## CELE_K07F5.14, NUC153 domain-containing protein, Caenorhabditis elegans

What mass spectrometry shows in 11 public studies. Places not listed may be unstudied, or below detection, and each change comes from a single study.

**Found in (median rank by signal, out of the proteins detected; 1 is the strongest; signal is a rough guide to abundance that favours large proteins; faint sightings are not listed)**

- gonad — rank 1500 of 2500 (1 study)
- whole organism — rank 2400 of 4800 (4 studies, 1900 to 3500)
- whole animal — rank 2600 of 5200 (2 studies, 2000 to 3200)
- whole body — rank 3300 of 5100 (3 studies, 3200 to 3400)

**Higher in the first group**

- ncl-1 RNAi vs control RNAi at adult day 2 [whole adult Caenorhabditis elegans worms fed E. coli HT115]: 1.9-fold (n=5)
- ncl-1 RNAi vs control RNAi at adult day 6 [whole adult Caenorhabditis elegans worms fed E. coli HT115]: 2.5-fold (n=5)
- ncl-1 RNAi vs control RNAi at adult day 12 [whole adult Caenorhabditis elegans worms fed E. coli HT115]: 2.6-fold (n=5)

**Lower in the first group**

- adult day 12 vs adult day 2, both control RNAi [whole adult Caenorhabditis elegans worms fed E. coli HT115]: 1.7-fold (n=5)

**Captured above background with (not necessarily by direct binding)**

- DAF-16::TurboID pull-down in daf-2(e1370) vs control line pull-down [streptavidin pull-downs of biotinylated proteins from whole Caenorhabditis elegans animals]: quantified only in DAF-16 daf-2 (n=3)